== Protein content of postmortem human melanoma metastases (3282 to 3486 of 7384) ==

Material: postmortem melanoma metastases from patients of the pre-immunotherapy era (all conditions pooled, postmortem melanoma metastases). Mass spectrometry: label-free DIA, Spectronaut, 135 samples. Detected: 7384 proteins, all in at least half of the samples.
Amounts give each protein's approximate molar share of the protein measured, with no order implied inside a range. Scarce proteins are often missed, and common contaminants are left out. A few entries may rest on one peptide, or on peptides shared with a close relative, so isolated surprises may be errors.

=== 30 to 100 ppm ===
AAMP; ABCB7; ABCD3; ABCF2; ABI1; ACTR10; ADGRE5; ADH1C.
ADO; ALG5; ANG; ANK1; APIP; ARFGEF1; ARG1; ARIH1.
ARMT1; ARPP19; ASDURF; ATAD1; ATG3; AUP1; BABAM1; BAG3.
BRPF1; C11orf68; C19orf25; CARD16; CBFB; CC2D1B; CCDC22; CCDC43.
CCDC6; CEP170; CHD3; CHMP6; CHORDC1; CIP2A; CKB; CLEC3B.
CLIP1; COMMD8; DCAF7; DDI2; DDX24; DNAJB2; DOCK7; DTX3L.
DYRK1A; EDC4; EFEMP2; EIF2B2; EIF2B5; ENY2; EPHA2; ERC1.
ERG28; EXOC3; EXOSC2; FMOD; FYCO1; G6PC3; GCC2; GDF15.
GIMAP1; GLA; GMPR; GNA13; GNPNAT1; GOLGA5; GOPC; GSTZ1.
GTF2F1; GTF2F2; HCLS1; HDHD2; HEXIM1; HLA-DPA1; HPCAL1; HSP90AA4P.
IAH1; IDE; IGKV1D-33/IGKV1-33; IKBKB; IL1RAP; ISOC1; ITGA5; KANK2.
KCNAB2; KIF21A; KLKB1; LCP2; LEPROTL1; LRRC57; MAD2L1; MCCC1.
MFF; MICAL1; MICALL1; MOB4; MPI; MRPL37; MRPL48; MRPL9.
MRPS15; MRPS23; MRPS24; MRPS27; MRPS6; MSH2; MT1F; MTARC2.
MX1; MYL6B; MYO18A; NCK1; NCOR1; NDE1; NDRG3; NDUFB6.
NELFB; NFS1; NGFR; NIBAN1; NIFK; NLN; NMD3; NPAS2.
NQO2; NRAS; NSDHL; NSUN4; NT5DC1; NUDCD3; NUP133; NUP37.
NUP43; ORMDL1; OSBPL2; OSBPL6; OTUD6B; PACS1; PAK1IP1; PDK3.
PDXP; PIGS; PIK3R1; PLCH1; PLEKHA5; PLSCR1; POGLUT1; POGLUT3.
PON1; PPP1R15A; PPP6R2; PRKAG1; PYCR2; RAB3GAP1; RAB6B; RAB9A.
RANBP2; RETSAT; ROCK1; RPL7L1; RRM1; SAFB2; SBNO1; SDF4.
SEC23IP; SEL1L; SELENOT; SFT2D2; SH3BP1; SHROOM3; SLC2A3; SLC35F6.
SLC39A1; SMARCA1; SNF8; SORBS2; SOS1; SPNS1; SQSTM1; STAT6.
TAP2; TERF2IP; TFIP11; TG; THOC1; TIMM23; TMEM245; TMOD1.
TP53BP1; TP53I3; TPPP3; UNC119B; UQCR11; USF1; USF2; VAMP7.
VMP1; WASHC4; WDR3; WIPI2; ZNF687.